**PLEOSDRAFT_1048990 – FAD-binding PCMH-type domain-containing protein in Pleurotus ostreatus [A0A067NHA8]**

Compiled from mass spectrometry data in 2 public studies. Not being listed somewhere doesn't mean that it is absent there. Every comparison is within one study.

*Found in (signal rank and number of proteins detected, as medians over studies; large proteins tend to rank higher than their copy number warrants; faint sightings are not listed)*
cultured cells [#1500 of 3900 (1 study)]

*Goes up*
Pleurotus ostreatus mycelium grown in submerged culture; xylose only vs glucose only as carbon source: 2.8× (n=2)
Pleurotus ostreatus mycelium grown in submerged culture; 70% glucose/30% xylose vs glucose only as carbon source: 1.7× (n=2)
Pleurotus ostreatus mycelium grown in submerged culture; 30% glucose/70% xylose vs glucose only as carbon source: 4.4× (n=2)